## Macaca mulatta ARF5 – ADP-ribosylation factor

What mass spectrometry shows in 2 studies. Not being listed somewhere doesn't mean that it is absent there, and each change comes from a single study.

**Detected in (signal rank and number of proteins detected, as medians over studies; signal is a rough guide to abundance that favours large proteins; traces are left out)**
  frontal pole — #610 of 6000 (1 study)
  supramarginal gyrus — #630 of 6200 (1 study)
  superior temporal gyrus — #720 of 6000 (1 study)
  hypothalamus — #820 of 6100 (1 study)
  spleen — #930 of 6400 (1 study)
  hippocampus — #900 of 5800 (1 study)
  entorhinal cortex — #430 of 1300 (1 study)
  primary visual cortex — #440 of 1200 (1 study)
  dorsolateral prefrontal cortex — #510 of 1100 (1 study)
  fallopian tube — #1300 of 6400 (1 study)
  ileocecum — #1200 of 5300 (1 study)
  pituitary gland — #1600 of 7200 (1 study)
  cecum — #1600 of 6500 (1 study)
  ovary — #1400 of 4400 (1 study)
  stomach — #1900 of 6600 (1 study)
  pancreas — #1700 of 5300 (1 study)
  duodenum — #1800 of 5900 (1 study)
  thymus — #2000 of 6800 (1 study)
  adrenal gland — #2100 of 7100 (1 study)
  lung — #2000 of 6200 (1 study)
  liver — #1800 of 4900 (1 study)
  kidney — #2300 of 5900 (1 study)
  femoral vein — #1900 of 3300 (1 study)
  aortic arch — #2300 of 4800 (1 study)
  uterus — #2500 of 4800 (1 study)
  thyroid gland — #2500 of 5000 (1 study)
  femoral artery — #2100 of 3500 (1 study)
  carotid artery — #2800 of 4500 (1 study)
  skin of back — #3200 of 5300 (1 study)